== RPS2 – Small ribosomal subunit protein uS2, Plasmodium falciparum [Q8IJD4] ==

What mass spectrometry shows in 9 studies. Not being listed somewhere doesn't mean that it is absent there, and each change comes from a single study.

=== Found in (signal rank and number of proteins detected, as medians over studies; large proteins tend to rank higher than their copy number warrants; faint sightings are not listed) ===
* asexual blood stage (Plasmodium falciparum with Homo sapiens) [#84 of 5900 (1 study)]
* cultured cells [#94 of 3500 (3 studies, 52 to 210)]
* stage V gametocytes [#100 of 2300 (1 study)]
* gametocytes [#240 of 3300 (2 studies, 160 to 330)]
* ookinetes [#170 of 1400 (1 study)]

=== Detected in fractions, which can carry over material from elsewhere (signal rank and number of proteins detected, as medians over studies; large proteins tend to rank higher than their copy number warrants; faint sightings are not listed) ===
* gametocytes, 45-60% sucrose fraction [#300 of 1700 (1 study)]
* gametocytes, 35-45% sucrose fraction [#470 of 1700 (1 study)]

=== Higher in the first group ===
* DPL deletion vs wild type, day 9 [Plasmodium falciparum IGP2 gametocytes in cultured human red blood cells]: 2.1× (n=4)

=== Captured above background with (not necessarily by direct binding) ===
* PfAP2-P-3HA pull-down vs control pull-down [anti-HA immunoprecipitates from Plasmodium falciparum DiCre clone II3 parasites in human erythrocytes at 16 h post-invasion]: 2.2× (n=3)